== lepA, Elongation factor 4 in Staphylococcus aureus ==

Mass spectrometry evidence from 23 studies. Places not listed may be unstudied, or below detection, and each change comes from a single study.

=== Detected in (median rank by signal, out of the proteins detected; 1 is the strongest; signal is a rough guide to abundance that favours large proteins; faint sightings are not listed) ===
- cultured cells  no. 330 of 1300 (21 studies, middle half 280 to 430)

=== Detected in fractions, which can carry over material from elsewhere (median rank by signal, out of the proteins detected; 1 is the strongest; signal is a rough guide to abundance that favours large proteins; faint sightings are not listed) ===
- cultured cells, insoluble fraction  no. 120 of 600 (1 study)

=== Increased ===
- Staphylococcus aureus USA300 JE2 strains grown in Mueller-Hinton broth | monensin-resistant mutant 3 vs susceptible parent strain | 1.5-fold (n=2)
- Staphylococcus aureus JE2 (MRSA) cultures grown on agar | growth on bovine serum vs growth on BHI | 1.5-fold (n=5)

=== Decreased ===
- secreted proteins from Staphylococcus aureus USA300 LAC cultures grown in TSB | 6 h vs 3 h of growth | 2.6-fold (n=4)
- secreted proteins from Staphylococcus aureus USA300 LAC cultures grown in TSB | 16 h vs 3 h of growth | 2.5-fold (n=4)